Kifc5b (Kinesin-like protein) in Mus musculus

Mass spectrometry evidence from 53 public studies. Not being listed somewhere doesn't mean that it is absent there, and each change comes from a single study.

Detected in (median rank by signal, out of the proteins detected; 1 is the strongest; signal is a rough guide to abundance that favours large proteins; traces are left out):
* blood myeloid cells  #260 of 6000 (1 study)
* Th2 cells  #1000 of 7200 (2 studies, 690 to 1400)
* Th17 cells  #1000 of 6000 (1 study)
* LLC cells  #1300 of 5500 (1 study)
* posterior presomitic mesoderm  #1500 of 7800 (1 study)
* lymph node T cells  #1500 of 7000 (1 study)
* anterior presomitic mesoderm  #1600 of 7800 (1 study)
* somites  #1800 of 7800 (1 study)
* gastruloids  #1500 of 5000 (1 study)
* B cells  #2200 of 7500 (1 study)
* blood progenitor cells  #2300 of 8300 (1 study)
* ML-1 cells  #2100 of 7000 (1 study)
* B16 cells  #2100 of 5600 (1 study)
* thymus  #2600 of 8000 (1 study)
* hematopoietic progenitor cells  #2400 of 6600 (1 study)
* hepatoma cells  #2900 of 8600 (1 study)
* blood basophils  #1900 of 3700 (1 study)
* AML cells  #2400 of 5600 (1 study)
* Hoxb8 progenitor cells  #2300 of 4800 (1 study)
* CD4+ T cells  #2800 of 7100 (3 studies, 2300 to 3600)
* Ba/F3 cells  #2400 of 4900 (1 study)
* mast cells  #2800 of 6600 (1 study)
* neural stem cells  #2100 of 3400 (1 study)
* Hoxb8-derived neutrophils  #2300 of 3900 (1 study)
* bone marrow  #3300 of 7600 (2 studies, 3000 to 3500)
* Pfa1 cells  #2400 of 4100 (1 study)
* LM3 cells  #3000 of 5800 (1 study)
* spinal cord stem cell cultures  #3600 of 7700 (1 study)
* CD8+ T cells  #3700 of 7400 (4 studies, 2400 to 5200)
* CGR8 cells  #3400 of 6000 (1 study)
* retina  #3500 of 5800 (1 study)
* fibroblasts  #4200 of 7900 (1 study)
* pluripotent stem cells  #4200 of 7000 (1 study)
* neural progenitor cells  #4100 of 6300 (1 study)
* spleen  #4400 of 7000 (2 studies, 4400 to 4500)
* testis  #4900 of 8600 (1 study)
* ileum  #4200 of 6100 (1 study)
* pancreatic cancer cells  #4600 of 7100 (1 study)
* kidney  #4700 of 6800 (1 study)
* MIN6 cells  #5300 of 8300 (1 study)

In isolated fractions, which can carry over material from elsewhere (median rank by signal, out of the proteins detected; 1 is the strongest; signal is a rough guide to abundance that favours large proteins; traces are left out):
* early differentiated embryonic stem cells, chromatin  #310 of 4200 (1 study)
* embryonic stem cells, chromatin  #330 of 3900 (4 studies, 280 to 610)
* epiblast stem cells, chromatin  #350 of 4000 (1 study)
* stem cells, chromatin  #720 of 4600 (1 study)
* pluripotent stem cells, chromatin  #1300 of 5600 (1 study)

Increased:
* CD3/CD28 stimulation for 48 h vs not stimulated, Foxk1 knockout, in CD8+ T cells from wild-type mice: 2× (n=4)
* wild-type Citrobacter rodentium infection vs uninfected, in intestinal epithelial cells isolated from the colon of mice: 1.4× (n=2)
* Ndufs4 knockout vs non-targeting control, in allograft tumors of mouse melanoma cells grown in C57BL/6 mice: 1.7× (n=4)

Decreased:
* serum/LIF steady state vs 2iL ground state, in mouse E14Tg2a embryonic stem cells: 1.5× (n=3)
* epiblast-like stem cells (72 h) vs 2iL ground state, in mouse E14Tg2a embryonic stem cells: quantified only in 2iL ground state (n=3)
* ethanol vs untreated, in wild-type cells, in mouse kidney medullary (KM) cells: quantified only in WT untreated (n=3)
* ethanol vs untreated, in Bbs4 knockout cells, in mouse kidney medullary (KM) cells: quantified only in Bbs4 KO untreated (n=3)
* IL-4 vs untreated, in cultured primary mouse mast cells: 1.6× (n=4)
* IgE and IL-4 vs untreated, in cultured primary mouse mast cells: 1.6× (n=4)
* IgE and IL-33 vs untreated, in cultured primary mouse mast cells: 1.6× (n=4)
* IL-4 and IL-33 vs untreated, in cultured primary mouse mast cells: 2.4× (n=4)
* IgE, IL-4 and IL-33 vs untreated, in cultured primary mouse mast cells: 2.6× (n=4)
* LPS vs untreated, in ROSA control knockout cells, in RAW264.7-Dox-Cas9 mouse macrophage cells with Cas9 induced by doxycycline: 1.8× (n=3)

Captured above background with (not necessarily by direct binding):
* full-length ZFP57-TurboID pull-down vs TurboID alone, in streptavidin pull-downs of biotinylated proteins from nuclei of mouse embryonic stem cells: 2.2× (n=4)